== ITM2C Integral membrane protein 2C, Sus scrofa ==

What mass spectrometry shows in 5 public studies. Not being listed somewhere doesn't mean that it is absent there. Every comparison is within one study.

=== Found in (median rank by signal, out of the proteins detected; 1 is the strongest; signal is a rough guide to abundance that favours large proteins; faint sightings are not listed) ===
duodenum	no. 1600 of 3500 (1 study)
jejunum	no. 1900 of 3500 (1 study)
caudate nucleus	no. 2300 of 5100 (1 study)
anterior pituitary cells	no. 2800 of 6400 (1 study)
cecum	no. 2200 of 3500 (1 study)
cerebral cortex	no. 2800 of 4600 (1 study)
pituitary gland	no. 4000 of 6400 (1 study)
pancreatic ductal organoids	no. 4900 of 8300 (1 study)